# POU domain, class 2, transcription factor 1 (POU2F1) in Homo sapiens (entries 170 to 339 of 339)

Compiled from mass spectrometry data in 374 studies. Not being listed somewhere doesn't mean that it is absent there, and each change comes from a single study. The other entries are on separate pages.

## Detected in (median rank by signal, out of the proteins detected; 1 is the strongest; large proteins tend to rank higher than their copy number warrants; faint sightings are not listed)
choroid plexus organoids	rank 4100 of 6300 (1 study)
SW620 cells	rank 4400 of 7200 (2 studies, 4400 to 4500)
SIG-M5 cells	rank 4000 of 5800 (1 study)
ME-1 cells	rank 4000 of 5800 (1 study)
GP2d cells	rank 4100 of 6200 (1 study)
lung	rank 4900 of 8800 (1 study)
ARPE-19 cells	rank 4800 of 8300 (1 study)
embryoid bodies	rank 4500 of 7200 (1 study)
Ishikawa cells	rank 4400 of 6800 (1 study)
patient-derived tumoroids	rank 4300 of 6600 (1 study)
proximal tubular epithelial cells	rank 4200 of 6400 (1 study)
OV231 cells	rank 4500 of 7200 (1 study)
cancer cell lines	rank 4500 of 6900 (2 studies, 4200 to 4700)
U-87 MG cells	rank 4700 of 7900 (2 studies, 4700 to 4800)
OECM-1 cells	rank 4400 of 6700 (1 study)
BT-549 cells	rank 4200 of 6100 (2 studies, 3300 to 5100)
H1299 cells	rank 4700 of 7500 (2 studies, 4000 to 5300)
ovarian clear cell carcinoma cells	rank 4200 of 6100 (1 study)
LPS141 cells	rank 4400 of 6600 (1 study)
mobilized peripheral blood CD34+ cells	rank 4900 of 8300 (1 study)
urothelial cells (Homo sapiens with BK polyomavirus)	rank 4700 of 7500 (1 study)
Huh7 cells (Homo sapiens with MERS coronavirus)	rank 4500 of 6900 (1 study)
SEM cells	rank 4900 of 8100 (1 study)
HFFF-TERT fibroblasts (Homo sapiens with Human betaherpesvirus 5)	rank 4800 of 7800 (1 study)
PSN1 cells	rank 5200 of 8900 (1 study)
urothelial cells	rank 4800 of 7500 (1 study)
Calu-3 cells (Homo sapiens with Severe acute respiratory syndrome coronavirus 2)	rank 4700 of 7400 (3 studies, 4300 to 4800)
ovarian tumor	rank 5000 of 8100 (2 studies, 4000 to 6000)
renal proximal tubular epithelial cells (Homo sapiens with BK polyomavirus)	rank 4800 of 7500 (1 study)
renal proximal tubular epithelial cells	rank 4800 of 7500 (1 study)
AsPC-1 cells	rank 4500 of 6700 (1 study)
synovial membrane	rank 4600 of 7000 (1 study)
iPSC-derived neural cells	rank 5100 of 8300 (1 study)
OV81.2 cells	rank 4700 of 7200 (1 study)
MIA PaCa-2 cells	rank 4900 of 7700 (2 studies, 4100 to 5700)
colorectal tumor	rank 5700 of 10000 (1 study)
giant cell tumor of bone cells	rank 4800 of 7000 (1 study)
MelJuSo cells	rank 4700 of 6700 (1 study)
HMC3 cells	rank 5200 of 8100 (2 studies, 4800 to 5500)
KBM-7 cells	rank 5000 of 7500 (1 study)
RKO cells	rank 5000 of 7400 (1 study)
LS180 cells	rank 6000 of 11000 (1 study)
PANC-1 cells	rank 5400 of 8200 (2 studies, 5300 to 5500)
293T cells (Homo sapiens with Severe acute respiratory syndrome coronavirus 2)	rank 5200 of 7600 (1 study)
Huh7 cells (Homo sapiens with Severe acute respiratory syndrome coronavirus 2)	rank 5200 of 7600 (1 study)
293T cells	rank 5200 of 7600 (1 study)
iPSC-derived macrophages	rank 6000 of 9100 (1 study)
HT-1080 cells	rank 5900 of 8900 (1 study)
cultured cancer cells	rank 5700 of 8300 (1 study)
1321N1 cells	rank 6800 of 11000 (1 study)
SK-MEL-28 cells	rank 7400 of 11000 (1 study)

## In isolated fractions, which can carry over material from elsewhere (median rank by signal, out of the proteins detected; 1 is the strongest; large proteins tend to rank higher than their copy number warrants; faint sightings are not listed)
T47D cells, mitochondria	rank 290 of 2100 (1 study)
KBM-7 cells, chromatin	rank 870 of 3200 (1 study)
BEAS-2B cells, nucleus	rank 1100 of 3600 (1 study)

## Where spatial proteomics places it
nucleus	NCI-H1568 cells, NCI-H1975 cells, NCI-H2009 cells, NCI-H727 cells, HEK293 cells
nucleosol	HCC827 cells, MCF7 cells, NCI-H322 cells

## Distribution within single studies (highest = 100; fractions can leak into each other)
haematopoietic and lymphoid cancer cell lines 100, urinary tract cancer cells 71, endometrium cancer cell lines 70, esophagus cancer cell lines 65, down to central nervous system cancer cell lines 24
embryoid bodies 100, embryonic stem cells 84, foreskin fibroblasts 43
embryonic stem cells 100, embryoid bodies 92, foreskin fibroblasts 47
A375 cells 100, SH-4 cells 78, G-361 cells 66, SK-MEL-1 cells 42, down to RPMI-7951 cells 35
COG-LL-402h cells 100, COG-LL-319h cells 91, COG-LL-394h cells 87, MHH-CALL-3 cells 83, down to TALL-104 cells 34
HEK293T cells 100, U2OS cells 76, HCT116 cells 61, RPE1 cells 38
HuH-6 cells 100, PH5CH hepatocytes 96, Huh7 cells 96, HepG2 cells 86, down to SNU-387 cells 36
Panc 10.05 cells 100, AsPC-1 cells 44, HPAC cells 27, SW1990 cells 26, down to PANC-1 cells 8
PH5CM-LTb1 cells 100, Huh-6 cells 80, Huh7 cells 77, PH5CH-LTm cells 77, down to SNU-387 cells 29
fractions of neural stem cells: nucleus 100, whole 27, cytosol 6
T47D cells mitochondria 100, MDA-MB-231 cells mitochondria 1, MCF-12F cells mitochondria 1

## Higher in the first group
thalidomide-degrader-resistant vs parental — human A1847 ovarian cancer cells — 1.8x (n=4)
prototypic OROV BeAn infection vs mock — brain organoids derived from human induced pluripotent stem cells — 1.9x (n=3)
CB039 (24 h) vs DMSO — human HCT-116 colon cancer cells — 1.6x (n=4)
CB093 (24 h) vs DMSO — human HCT-116 colon cancer cells — 1.8x (n=4)
iPSC 201B7 vs parental dermal fibroblasts — human induced pluripotent stem cells 201B7 vs human dermal fibroblasts HDF1388 in culture — quantified only in iPSC (n=3)
chronic BRAF-inhibitor resistant vs parental, both DMSO-treated — human K029A melanoma cells — 2.1x (n=3)
hepatocellular carcinoma tumor vs adjacent non-tumor tissue — liver tissue from patients with hepatocellular carcinoma — 2.8x (n=124)
large cell neuroendocrine carcinoma vs adenocarcinoma — early-stage non-small cell lung cancer tumours — 1.3x (n=10)
day 3 vs day 0 of neuronal induction, 3D culture — human ReNcell neural stem cells differentiated into neurons — 1.7x (n=2)
day 8 vs day 0 of neuronal induction, 3D culture — human ReNcell neural stem cells differentiated into neurons — 1.9x (n=2)
day 18 vs day 0 of neuronal induction, 3D culture — human ReNcell neural stem cells differentiated into neurons — 2.2x (n=2)
50 nM IMP1088 for 18 h vs DMSO — membrane protein fraction (Triton X-114 detergent phase) of human SHEP21N neuroblastoma cells — 1.6x (n=3)
differentiated vs undifferentiated, wild type — human SH-SY5Y neuroblastoma cells — 2.2x (n=3)
4 days vs 0 min of differentiation — human pluripotent stem cells differentiating into cerebral organoids — 1.3x (n=4)

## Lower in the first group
dexamethasone (1 µM, 48 h) vs untreated — human A549 lung adenocarcinoma cells — 2x (n=4)
IFN-beta deltaS13 10x vs mock — human A549 lung epithelial cells carrying an ISG15-promoter Renilla reporter (AIR cells) — 1.6x (n=3)
day 70 vs day 0 of differentiation — human cerebral organoids derived from stem cells — 1.5x (n=4)
day 120 vs day 0 of differentiation — human cerebral organoids derived from stem cells — 1.7x (n=4)
cortical organoids (IDMA medium) vs undifferentiated iPSCs — 10-week cortical organoids differentiated from human induced pluripotent stem cells vs human induced pluripotent stem cells (UCLiOO017-A-1 line) — quantified only in iPSC (n=3)
cysteine vs untreated — human cultured cells — 2.2x (n=3)
doxycycline-induced EWSR1-FLI1 knockdown vs untreated — human EW-1 Ewing sarcoma cells with doxycycline-inducible EWSR1-FLI1 shRNA — 1.6x (n=3)
YRDC knockdown vs control knockdown, both in high threonine medium — human GSC456 glioblastoma stem cells — 1.3x (n=4)
gefitinib-resistant HCC827/GR vs parental HCC827 — human HCC827 lung adenocarcinoma cells — 2.2x (n=3)
AIFM1 knockout vs wild type — AIFM1 complex size-exclusion fractions (100-200 kDa) of lysates from human HEK293T cells — quantified only in Wild type (n=4)
day 12 of hepatogenic differentiation vs day 0 undifferentiated — human induced pluripotent stem cells undergoing hepatogenic differentiation — 3.2x (n=4)
Ngn2-induced neurons (18 days) vs hiPSCs — human hiPSC-derived Ngn2-induced neurons vs human hiPSCs — 4.1x (n=2)
ATG12 knockout vs wild type — day-12 induced neurons derived from human H9 embryonic stem cells — 1.5x (n=3)
9 days of differentiation vs undifferentiated iPSCs — human iPSC-derived NGN2-induced glial-free excitatory neurons (igNeurons) differentiated from iPSCs — 2.5x (n=3)
day 40 neurons vs undifferentiated iPSCs — human iPSC-derived NGN2-induced glial-free excitatory neurons (igNeurons) differentiated from iPSCs — 6.4x (n=3)
day 7 of neuronal induction vs undifferentiated iPSCs — human iPSC-derived cells carrying doxycycline-inducible NGN2, cultured feeder-free — 1.7x (n=3)
day 14 of neuronal induction vs undifferentiated iPSCs — human iPSC-derived cells carrying doxycycline-inducible NGN2, cultured feeder-free — 2.2x (n=3)
day 60 vs day 5 of maturation, wild type — human iPSC-derived cardiomyocytes — 9.4x (n=3)
day 60 vs day 5 of maturation, cTnC D65A mutant — human iPSC-derived cardiomyocytes — 4.8x (n=3)
iPSC-derived endothelial cells (day 21) vs undifferentiated iPSCs — human iPSC-derived endothelial cells vs human induced pluripotent stem cells — 5.7x (n=3)
passage 0 vs day 17 of differentiation — human induced pluripotent stem cells differentiated into keratinocytes in culture — 1.6x (n=5)
day 14 of neuronal differentiation vs undifferentiated iPSCs — human KOLF2.1J iPSCs differentiated into neurons in culture — 2x (n=5)
day 21 of neuronal differentiation vs undifferentiated iPSCs — human KOLF2.1J iPSCs differentiated into neurons in culture — 2.1x (n=5)
day 28 of neuronal differentiation vs undifferentiated iPSCs — human KOLF2.1J iPSCs differentiated into neurons in culture — 3.6x (n=5)
day 3 vs day 0 of doxycycline-induced NGN3 differentiation — human NGN3-inducible iPSC-derived neurons (NGN3m line) differentiated in culture — 1.7x (n=3)
day 5 vs day 0 of doxycycline-induced NGN3 differentiation — human NGN3-inducible iPSC-derived neurons (NGN3m line) differentiated in culture — 1.9x (n=3)
day 4 of differentiation vs day 0 iPSCs — human Ff-I01 iPSCs differentiated into hepatocyte-like cells in 2D culture — 1.4x (n=2)
day 7 of differentiation vs day 0 iPSCs — human Ff-I01 iPSCs differentiated into hepatocyte-like cells in 2D culture — 1.8x (n=3)
day 9 of differentiation vs day 0 iPSCs — human Ff-I01 iPSCs differentiated into hepatocyte-like cells in 2D culture — 1.9x (n=3)
day 11 of differentiation vs day 0 iPSCs — human Ff-I01 iPSCs differentiated into hepatocyte-like cells in 2D culture — 1.9x (n=3); this study has 3 more such comparisons
heat shock (0 h recovery) vs mock shock — NP-40-soluble proteins of human K562 cells — 1.6x (n=3)
imatinib-resistant ImR vs parental K562, both drug-free — human K562 chronic myeloid leukemia cells and their imatinib-resistant derivative ImR — 1.5x (n=4)
STARD7 shRNA knockdown vs control shRNA — human MCF7 breast cancer cells — 3x (n=3)
palbociclib (7 days) vs DMSO, in serum-containing medium — human MDA-MB-231 breast cancer cells — 1.7x (n=2)
palbociclib (7 days) vs DMSO, serum-free medium for the last 24 h — human MDA-MB-231 breast cancer cells — 1.8x (n=3)
doxycycline-induced EWSR1-FLI1 knockdown vs untreated — human MHH-ES-1 Ewing sarcoma cells with doxycycline-inducible EWSR1-FLI1 shRNA — 1.5x (n=3)
day 120 vs day 40 in hSYN1::dTomato+ neurons — hSYN1::dTomato-positive cells FACS-sorted from telencephalic organoids grown from human H9 dual reporter stem cells — 1.9x (n=3)
HPV8 E7 expression vs empty vector — human N/TERT keratinocytes grown on fibronectin-coated dishes for 96 h — quantified only in Empty vector (n=6)
day 59 duct-like organoids vs day 13 pancreatic progenitors — pancreatic cells differentiated in vitro from human embryonic stem cell line HUES8 — 1.6x (n=3)
PC3 prostate cancer cells vs benign RWPE-1 cells, both in MEM — human PC3 prostate cancer cells vs human RWPE-1 benign prostate epithelial cells — 1.6x (n=3)
PMA-differentiated M0 macrophages vs undifferentiated THP-1 monocytes — PMA-differentiated human THP-1 macrophages vs human THP-1 cells — 1.8x (n=3)

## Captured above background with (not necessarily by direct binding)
PU.1-BirA vs NLS-BirA — BirA fusion streptavidin pull-downs from human CTV-1 cells — 4x (n=3)
modified AMANZI A RNA pull-down vs sense control RNA pull-down — RNA pull-downs from nuclear extract of human cultured cells — quantified only in AMANZI A modified (n=3)
BirA*-GR pull-down vs BirA* alone, both with dexamethasone — BioID streptavidin pull-downs of BirA*-GR from human Flp-In T-REx 293 cells vs streptavidin pull-downs of BirA* control from human Flp-In T-REx 293 cells — 220x (n=2)
BirA*Flag-tLT330 pull-down vs BirA*Flag alone — streptavidin pull-downs from human HEK293 cells — 3.2x (n=3)
GlcNAz labeling vs no GlcNAz — GlcNAz click-chemistry pull-downs from human HEK293T cells — 9.8x (n=3)
C/EBPα p42-BirA vs BirA alone — neutravidin pull-downs of biotinylated proteins from human NB4 cells expressing BirA ligase — 5.3x (n=8)
C/EBPα p30-BirA vs BirA alone — neutravidin pull-downs of biotinylated proteins from human NB4 cells expressing BirA ligase — 4.4x (n=4)
double-stranded ISD vs single-stranded ISD DNA — nucleic acid affinity pull-downs from lysates of human THP-1 cells — quantified only in dsISD DNA (n=3)

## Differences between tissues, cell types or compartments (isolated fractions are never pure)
foreskin fibroblasts vs H9 embryonic stem cells — Homo sapiens — 2x lower (n=3)
foreskin fibroblasts vs HS980 embryonic stem cells — Homo sapiens — 2.1x lower (n=3)
microsomes vs cell lysate — human HEK293T cells expressing cleavable epitope-tagged SEC61b — 1.7x lower (n=3)
HLE cells vs PH5CH hepatocytes — Homo sapiens — 1.8x lower (n=3)
nucleus vs whole cell input — human neural stem cells — 3.7x higher (n=4)
nucleus vs cytosol — human neural stem cells — 13x higher (n=4)
PC3 vs 22RV1 cells, both vehicle controls in full medium — Homo sapiens — 2.6x lower (n=2)

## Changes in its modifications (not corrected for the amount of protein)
S269 phosphorylation (P14859): additional 10% serum (10 min) vs untreated — human SU-DHL-4 cells — 4.9x lower (n=4)
S278 phosphorylation (P14859): ARS-1620 (24 h) vs DMSO — human MIA PaCa-2 pancreatic cancer cells grown in 3D ultra-low adherence culture — 8.4x higher (n=3)
S278 phosphorylation (P14859): 8 days vs 0 min of differentiation — human pluripotent stem cells differentiating into cerebral organoids — 1.6x higher (n=4)
S364 phosphorylation (P14859): 10% serum (10 min) vs untreated — human BT-474 cells — 2.3x higher (n=4)
S364 phosphorylation (P14859): 10% serum (10 min) vs untreated — human DLD-1 cells — 3.8x higher (n=4)
S364 phosphorylation (P14859): 10% serum (10 min) vs untreated — human HaCaT cells — 2.7x higher (n=4)
S364 phosphorylation (P14859): 10% serum (10 min) vs untreated — human ML-1 cells — 16x higher (n=4)
S370 phosphorylation (P14859): 10% serum (10 min) vs untreated — human BT-474 cells — 1.5x higher (n=4)
S370 phosphorylation (P14859): 10% serum (10 min) vs untreated — human DLD-1 cells — 2.2x higher (n=4)
S370 phosphorylation (P14859): 10% serum (10 min) vs untreated — human HaCaT cells — 1.6x higher (n=4)
S370 phosphorylation (P14859): 10% serum (10 min) vs untreated — human ML-1 cells — 5.3x higher (n=4)
S385 phosphorylation (P14859): SCF (8 min) vs untreated — human skin-derived mast cells cultured from skin — quantified only in SCF 8 min (n=3)
S385 phosphorylation (P14859): SCF (30 min) vs untreated — human skin-derived mast cells cultured from skin — quantified only in SCF 30 min (n=3)
S385 phosphorylation (P14859): SCF (8 min) vs untreated — human skin-derived mast cells cultured from foreskin tissue — quantified only in SCF 8 min (n=3)
S385 phosphorylation (P14859): SCF (30 min) vs untreated — human skin-derived mast cells cultured from foreskin tissue — quantified only in SCF 30 min (n=3)
S385 phosphorylation (P14859): 8 days vs 0 min of differentiation — human pluripotent stem cells differentiating into cerebral organoids — 1.4x lower (n=4)
S447 phosphorylation (P14859): DYRK1A(WT)-SFB overexpression vs parental — human RPE-1 retinal pigment epithelial cells — 1.6x lower (n=4)
S448 phosphorylation (P14859): USP7 inhibitor (2 h) vs untreated — human retinal pigment epithelial cells — 1.3x lower (n=3)
S448 phosphorylation (P14859): USP7 inhibitor (4 h) vs untreated — human retinal pigment epithelial cells — 1.4x lower (n=2)
S448 phosphorylation (P14859): okadaic acid vs untreated — human retinal pigment epithelial cells — 1.3x lower (n=3)
S448 phosphorylation (P14859): DYRK1A(WT)-SFB overexpression vs parental — human RPE-1 retinal pigment epithelial cells — 2.1x lower (n=4)
S448 phosphorylation (P14859): kinase-dead DYRK1A(K188R)-SFB vs wild-type DYRK1A-SFB overexpression — human RPE-1 retinal pigment epithelial cells — 1.9x higher (n=4)
T270 phosphorylation (P14859): 30 min anti-IgM stimulation vs unstimulated, both with DMSO solvent — human BL-2 Burkitt lymphoma cells — 1.6x lower (n=2)
T270 phosphorylation (P14859): vvDD-IL2 vaccinia virus infection vs mock — human PANC-1 pancreatic carcinoma cells — 1.3x lower (n=4)
T270 phosphorylation (P14859): DYRK1B-SFB overexpression (doxycycline, 36 h) vs DYRK1B control line — human RPE1 epithelial cells — 2.2x lower (n=2)
T270 phosphorylation (P14859): 8 days vs 0 min of differentiation — human pluripotent stem cells differentiating into cerebral organoids — 1.3x higher (n=4)
T276 phosphorylation (P14859): 30 min anti-IgM stimulation vs unstimulated, both with DMSO solvent — human BL-2 Burkitt lymphoma cells — 1.4x lower (n=2)
T276 phosphorylation (P14859): MRTX1257 (24 h) vs DMSO — human NCI-H358 lung cancer cells — 1.7x higher (n=4)
T276 phosphorylation (P14859): MRTX1257 (24 h) vs DMSO — human MIA PaCa-2 pancreatic cancer cells — 1.4x higher (n=4)
T276 phosphorylation (P14859): SCF (8 min) vs untreated — human skin-derived mast cells cultured from skin — 3.2x lower (n=3)
T276 phosphorylation (P14859): 4 days vs 0 min of differentiation — human pluripotent stem cells differentiating into cerebral organoids — 1.4x higher (n=4)
T276 phosphorylation (P14859): 8 days vs 0 min of differentiation — human pluripotent stem cells differentiating into cerebral organoids — 1.7x higher (n=4)
T384 phosphorylation (P14859): 30 min anti-IgM stimulation vs unstimulated, both with DMSO solvent — human BL-2 Burkitt lymphoma cells — 1.3x higher (n=2)